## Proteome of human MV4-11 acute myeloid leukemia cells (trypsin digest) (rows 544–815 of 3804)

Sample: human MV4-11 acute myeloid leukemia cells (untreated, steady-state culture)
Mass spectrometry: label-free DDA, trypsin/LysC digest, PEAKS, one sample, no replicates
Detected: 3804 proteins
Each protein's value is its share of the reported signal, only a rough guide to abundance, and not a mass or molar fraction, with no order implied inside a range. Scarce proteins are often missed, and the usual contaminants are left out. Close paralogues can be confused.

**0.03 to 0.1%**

| Gene | Protein name |
| --- | --- |
| ADRM1 | Proteasomal ubiquitin receptor ADRM1 |
| ALYREF | THO complex subunit 4 |
| CCT5 | T-complex protein 1 subunit epsilon |
| ESD | S-formylglutathione hydrolase |
| FBL | rRNA 2'-O-methyltransferase fibrillarin |
| GLO1 | Lactoylglutathione lyase |
| HPRT1 | Hypoxanthine-guanine phosphoribosyltransferase |
| LMAN2 | Vesicular integral-membrane protein VIP36 |
| MTPN | Myotrophin |
| NDUFS3 | NADH dehydrogenase [ubiquinone] iron-sulfur protein 3, mitochondrial |
| NIFK | MKI67 FHA domain-interacting nucleolar phosphoprotein |
| NMT1 | Glycylpeptide N-tetradecanoyltransferase 1 |
| PDE4D | 3',5'-cyclic-AMP phosphodiesterase 4D |
| PSMD6 | 26S proteasome non-ATPase regulatory subunit 6 |
| PYGL | Glycogen phosphorylase, liver form |
| SLC16A1 | Monocarboxylate transporter 1 |
| SMARCA5 | SWI/SNF-related matrix-associated actin-dependent regulator of chromatin subfamily A member 5 |
| SUCLG2 | Succinate--CoA ligase [GDP-forming] subunit beta, mitochondrial |
| TUBB4B | Tubulin beta-4B chain |
| ZC3H4 | Zinc finger CCCH domain-containing protein 4 |

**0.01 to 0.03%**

| Gene | Description |
| --- | --- |
| AASDH | Beta-alanine-activating enzyme |
| AASDHPPT | L-aminoadipate-semialdehyde dehydrogenase-phosphopantetheinyl transferase |
| ABCF1 | ATP-binding cassette sub-family F member 1 |
| ACAA2 | 3-ketoacyl-CoA thiolase, mitochondrial |
| ACAD9 | Complex I assembly factor ACAD9, mitochondrial |
| ACADM | Medium-chain specific acyl-CoA dehydrogenase, mitochondrial |
| ACSL4 | Long-chain-fatty-acid--CoA ligase 4 |
| ADH5 | Alcohol dehydrogenase class-3 |
| ADSS2 | Adenylosuccinate synthetase isozyme 2 |
| AGPS | Alkyldihydroxyacetonephosphate synthase, peroxisomal |
| AIMP1 | Aminoacyl tRNA synthase complex-interacting multifunctional protein 1 |
| AKAP8L | A-kinase anchor protein 8-like |
| ALDH16A1 | Aldehyde dehydrogenase family 16 member A1 |
| ALDH18A1 | Delta-1-pyrroline-5-carboxylate synthase |
| ALDH9A1 | 4-trimethylaminobutyraldehyde dehydrogenase |
| ANXA11 | Annexin A11 |
| AP2A1 | AP-2 complex subunit alpha-1 |
| AP2B1 | AP-2 complex subunit beta |
| APEH | Acylamino-acid-releasing enzyme |
| APMAP | Adipocyte plasma membrane-associated protein |
| APPL1 | DCC-interacting protein 13-alpha |
| ARHGAP4 | Rho GTPase-activating protein 4 |
| ARHGEF6 | Rho guanine nucleotide exchange factor 6 |
| ARID3A | AT-rich interactive domain-containing protein 3A |
| ARPC5 | Actin-related protein 2/3 complex subunit 5 |
| ASNS | Asparagine synthetase [glutamine-hydrolyzing] |
| ATL3 | Atlastin-3 |
| ATP5ME | ATP synthase F(0) complex subunit e, mitochondrial |
| ATP5MF | ATP synthase F(0) complex subunit f, mitochondrial |
| ATP5PF | ATP synthase peripheral stalk subunit F6, mitochondrial |
| ATP6V1B2 | V-type proton ATPase subunit B, brain isoform |
| AZU1 | Azurocidin |
| B2M | Beta-2-microglobulin |
| BASP1 | Brain acid soluble protein 1 |
| BSG | Basigin |
| BST2 | Bone marrow stromal antigen 2 |
| BZW2 | eIF5-mimic protein 1 |
| CAPN1 | Calpain-1 catalytic subunit |
| CAPN2 | Calpain-2 catalytic subunit |
| CAPRIN1 | Caprin-1 |
| CBX3 | Chromobox protein homolog 3 |
| CBX5 | Chromobox protein homolog 5 |
| CCDC124 | Coiled-coil domain-containing protein 124 |
| CD74 | HLA class II histocompatibility antigen gamma chain |
| CDK1 | Cyclin-dependent kinase 1 |
| CHCHD3 | MICOS complex subunit MIC19 |
| CHMP4B | Charged multivesicular body protein 4b |
| CHORDC1 | Cysteine and histidine-rich domain-containing protein 1 |
| CLPP | ATP-dependent Clp protease proteolytic subunit, mitochondrial |
| CLTB | Clathrin light chain B |
| CMPK1 | UMP-CMP kinase |
| CNPY2 | Protein canopy homolog 2 |
| COMT | Catechol O-methyltransferase |
| COPB1 | Coatomer subunit beta |
| COPB2 | Coatomer subunit beta' |
| COPG1 | Coatomer subunit gamma-1 |
| CORO1B | Coronin-1B |
| CORO1C | Coronin-1C |
| COX17 | Cytochrome c oxidase copper chaperone |
| COX5A | Cytochrome c oxidase subunit 5A, mitochondrial |
| COX6B1 | Cytochrome c oxidase subunit 6B1 |
| CPSF6 | Cleavage and polyadenylation specificity factor subunit 6 |
| CSK | Tyrosine-protein kinase CSK |
| CSRP1 | Cysteine and glycine-rich protein 1 |
| CSTB | Cystatin-B |
| CYB5R3 | NADH-cytochrome b5 reductase 3 |
| CYRIB | CYFIP-related Rac1 interactor B |
| DCXR | L-xylulose reductase |
| DDX18 | ATP-dependent RNA helicase DDX18 |
| DDX23 | Probable ATP-dependent RNA helicase DDX23 |
| DDX3X | ATP-dependent RNA helicase DDX3X |
| DDX6 | Probable ATP-dependent RNA helicase DDX6 |
| DENR | Density-regulated protein |
| DLAT | Dihydrolipoyllysine-residue acetyltransferase component of pyruvate dehydrogenase complex, mitochondrial |
| DNAJA2 | DnaJ homolog subfamily A member 2 |
| DNAJC7 | DnaJ homolog subfamily C member 7 |
| DOCK8 | Dedicator of cytokinesis protein 8 |
| DUT | Deoxyuridine 5'-triphosphate nucleotidohydrolase, mitochondrial |
| EEA1 | Early endosome antigen 1 |
| EEF1D | Elongation factor 1-delta |
| EIF3F | Eukaryotic translation initiation factor 3 subunit F |
| EIF3M | Eukaryotic translation initiation factor 3 subunit M |
| EIF4G2 | Eukaryotic translation initiation factor 4 gamma 2 |
| EIF5 | Eukaryotic translation initiation factor 5 |
| EIF6 | Eukaryotic translation initiation factor 6 |
| ELOB | Elongin-B |
| ETF1 | Eukaryotic peptide chain release factor subunit 1 |
| EZR | Ezrin |
| FAM120A | Constitutive coactivator of PPAR-gamma-like protein 1 |
| FDPS | Farnesyl pyrophosphate synthase |
| GANAB | Neutral alpha-glucosidase AB |
| GAR1 | H/ACA ribonucleoprotein complex subunit 1 |
| GGH | Gamma-glutamyl hydrolase |
| GLG1 | Golgi apparatus protein 1 |
| GLRX3 | Glutaredoxin-3 |
| GNB1 | Guanine nucleotide-binding protein G(I)/G(S)/G(T) subunit beta-1 |
| GOT2 | Aspartate aminotransferase, mitochondrial |
| GRN | Progranulin |
| H1-0 | Histone H1.0 |
| H1-4 | Histone H1.4 |
| HADH | Hydroxyacyl-coenzyme A dehydrogenase, mitochondrial |
| HAT1 | Histone acetyltransferase type B catalytic subunit |
| HCLS1 | Hematopoietic lineage cell-specific protein |
| HDGFL2 | Hepatoma-derived growth factor-related protein 2 |
| HDHD5 | Haloacid dehalogenase-like hydrolase domain-containing 5 |
| HLA-DRB1 | HLA class II histocompatibility antigen, DRB1 beta chain |
| HNRNPUL1 | Heterogeneous nuclear ribonucleoprotein U-like protein 1 |
| HSD17B10 | 3-hydroxyacyl-CoA dehydrogenase type-2 |
| HSD17B12 | Very-long-chain 3-oxoacyl-CoA reductase |
| ICAM3 | Intercellular adhesion molecule 3 |
| IPO5 | Importin-5 |
| IPO7 | Importin-7 |
| ITGB1 | Integrin beta-1 |
| LBR | Delta(14)-sterol reductase LBR |
| LETM1 | Mitochondrial proton/calcium exchanger protein |
| LGALS7 | Galectin-7 |
| LGALS9 | Galectin-9 |
| LIG1 | DNA ligase 1 |
| LMAN1 | Protein ERGIC-53 |
| LNPEP | Leucyl-cystinyl aminopeptidase |
| LRRC47 | Leucine-rich repeat-containing protein 47 |
| LSM6 | U6 snRNA-associated Sm-like protein LSm6 |
| LYPLA1 | Acyl-protein thioesterase 1 |
| MACROH2A1 | Core histone macro-H2A.1 |
| MAGOH | Protein mago nashi homolog |
| MAP1S | Microtubule-associated protein 1S |
| MAP2K2 | Dual specificity mitogen-activated protein kinase kinase 2 |
| MAPK1 | Mitogen-activated protein kinase 1 |
| MCCC1 | Methylcrotonoyl-CoA carboxylase subunit alpha, mitochondrial |
| ME2 | NAD-dependent malic enzyme, mitochondrial |
| MRPL11 | Large ribosomal subunit protein uL11m |
| MRPL12 | Large ribosomal subunit protein bL12m |
| MRPS16 | Small ribosomal subunit protein bS16m |
| MTREX | Exosome RNA helicase MTR4 |
| MYCBP | c-Myc-binding protein |
| MYO1F | Unconventional myosin-If |
| NAA15 | N-alpha-acetyltransferase 15, NatA auxiliary subunit |
| NAA50 | N-alpha-acetyltransferase 50 |
| NAPA | Alpha-soluble NSF attachment protein |
| NDRG1 | Protein NDRG1 |
| NDUFA4 | Cytochrome c oxidase subunit NDUFA4 |
| NECTIN1 | Nectin-1 |
| NPEPPS | Puromycin-sensitive aminopeptidase |
| NRDC | Nardilysin |
| NUDT21 | Cleavage and polyadenylation specificity factor subunit 5 |
| NUDT5 | ADP-sugar pyrophosphatase |
| NUP107 | Nuclear pore complex protein Nup107 |
| NUTF2 | Nuclear transport factor 2 |
| OGFR | Opioid growth factor receptor |
| OXSR1 | Serine/threonine-protein kinase OSR1 |
| PABPC1 | Polyadenylate-binding protein 1 |
| PAFAH1B1 | Platelet-activating factor acetylhydrolase IB subunit beta |
| PAFAH1B3 | Platelet-activating factor acetylhydrolase IB subunit alpha1 |
| PDCD5 | Programmed cell death protein 5 |
| PDHA1 | Pyruvate dehydrogenase E1 component subunit alpha, somatic form, mitochondrial |
| PDS5A | Sister chromatid cohesion protein PDS5 homolog A |
| PKM | Pyruvate kinase PKM |
| PKN1 | Serine/threonine-protein kinase N1 |
| PLAA | Phospholipase A-2-activating protein |
| PLD4 | 5'-3' exonuclease PLD4 |
| PNN | Pinin |
| POLR2A | DNA-directed RNA polymerase II subunit RPB1 |
| PSIP1 | PC4 and SFRS1-interacting protein |
| PSMB2 | Proteasome subunit beta type-2 |
| PSMB4 | Proteasome subunit beta type-4 |
| PSMB5 | Proteasome subunit beta type-5 |
| PSMC3 | 26S proteasome regulatory subunit 6A |
| PSMD13 | 26S proteasome non-ATPase regulatory subunit 13 |
| PSMD2 | 26S proteasome non-ATPase regulatory subunit 2 |
| PSMD3 | 26S proteasome non-ATPase regulatory subunit 3 |
| PSMD4 | 26S proteasome non-ATPase regulatory subunit 4 |
| PSMD9 | 26S proteasome non-ATPase regulatory subunit 9 |
| PSME3 | Proteasome activator complex subunit 3 |
| PSPC1 | Paraspeckle component 1 |
| PTPRJ | Receptor-type tyrosine-protein phosphatase eta |
| PTRH2 | Peptidyl-tRNA hydrolase 2, mitochondrial |
| PYM1 | Partner of Y14 and mago |
| RAB14 | Ras-related protein Rab-14 |
| RAB5C | Ras-related protein Rab-5C |
| RANBP2 | E3 SUMO-protein ligase RanBP2 |
| RANGAP1 | Ran GTPase-activating protein 1 |
| RCC1 | Regulator of chromosome condensation |
| RPA3 | Replication protein A 14 kDa subunit |
| RPL17 | Large ribosomal subunit protein uL22 |
| RPS24 | Small ribosomal subunit protein eS24 |
| RPS27A | Ubiquitin-ribosomal protein eS31 fusion protein |
| RTCB | RNA-splicing ligase RtcB homolog |
| RTRAF | RNA transcription, translation and transport factor protein |
| S100A6 | Protein S100-A6 |
| SACM1L | Phosphatidylinositol-3-phosphatase SAC1 |
| SARNP | SAP domain-containing ribonucleoprotein |
| SART1 | U4/U6.U5 tri-snRNP-associated protein 1 |
| SCAMP2 | Secretory carrier-associated membrane protein 2 |
| SDHB | Succinate dehydrogenase [ubiquinone] iron-sulfur subunit, mitochondrial |
| SEC23B | Protein transport protein Sec23B |
| SEC24C | Protein transport protein Sec24C |
| SEC62 | Translocation protein SEC62 |
| SEPTIN11 | Septin-11 |
| SEPTIN7 | Septin-7 |
| SERPINB1 | Leukocyte elastase inhibitor |
| SF3A3 | Splicing factor 3A subunit 3 |
| SGTA | Small glutamine-rich tetratricopeptide repeat-containing protein alpha |
| SLC25A5 | ADP/ATP translocase 2 |
| SMARCC1 | SWI/SNF complex subunit SMARCC1 |
| SMARCD2 | SWI/SNF-related matrix-associated actin-dependent regulator of chromatin subfamily D member 2 |
| SMC2 | Structural maintenance of chromosomes protein 2 |
| SMC4 | Structural maintenance of chromosomes protein 4 |
| SNRNP40 | U5 small nuclear ribonucleoprotein 40 kDa protein |
| SNRPA1 | U2 small nuclear ribonucleoprotein A' |
| SNRPC | U1 small nuclear ribonucleoprotein C |
| SNRPD1 | Small nuclear ribonucleoprotein Sm D1 |
| SNRPF | Small nuclear ribonucleoprotein F |
| SNW1 | SNW domain-containing protein 1 |
| SPTLC1 | Serine palmitoyltransferase 1 |
| SQOR | Sulfide:quinone oxidoreductase, mitochondrial |
| SRM | Spermidine synthase |
| SRP68 | Signal recognition particle subunit SRP68 |
| SRP72 | Signal recognition particle subunit SRP72 |
| SRPRB | Signal recognition particle receptor subunit beta |
| SRSF6 | Serine/arginine-rich splicing factor 6 |
| SRSF9 | Serine/arginine-rich splicing factor 9 |
| SSR4 | Translocon-associated protein subunit delta |
| STRAP | Serine-threonine kinase receptor-associated protein |
| STXBP2 | Syntaxin-binding protein 2 |
| SUCLA2 | Succinate--CoA ligase [ADP-forming] subunit beta, mitochondrial |
| SUN2 | SUN domain-containing protein 2 |
| SYMPK | Symplekin |
| TARDBP | TAR DNA-binding protein 43 |
| TBC1D5 | TBC1 domain family member 5 |
| TBL2 | Transducin beta-like protein 2 |
| TECR | Very-long-chain enoyl-CoA reductase |
| TFAM | Transcription factor A, mitochondrial |
| TLR2 | Toll-like receptor 2 |
| TMCO1 | Calcium load-activated calcium channel |
| TMEM109 | Voltage-gated monoatomic cation channel TMEM109 |
| TMPO | Lamina-associated polypeptide 2, isoform alpha |
| TMX3 | Protein disulfide-isomerase TMX3 |
| TOMM20 | Mitochondrial import receptor subunit TOM20 homolog |
| TOMM70 | Mitochondrial import receptor subunit TOM70 |
| TPT1 | Translationally-controlled tumor protein |
| TTLL12 | Tubulin--tyrosine ligase-like protein 12 |
| TUBA4A | Tubulin alpha-4A chain |
| TYMP | Thymidine phosphorylase |
| UGGT1 | UDP-glucose:glycoprotein glucosyltransferase 1 |
| UHRF1 | E3 ubiquitin-protein ligase UHRF1 |
| USP14 | Ubiquitin carboxyl-terminal hydrolase 14 |
| USP7 | Ubiquitin carboxyl-terminal hydrolase 7 |
| UTP18 | U3 small nucleolar RNA-associated protein 18 homolog |
| VAPA | Vesicle-associated membrane protein-associated protein A |
| VCL | Vinculin |
| WBP11 | WW domain-binding protein 11 |
| ZC3H15 | Zinc finger CCCH domain-containing protein 15 |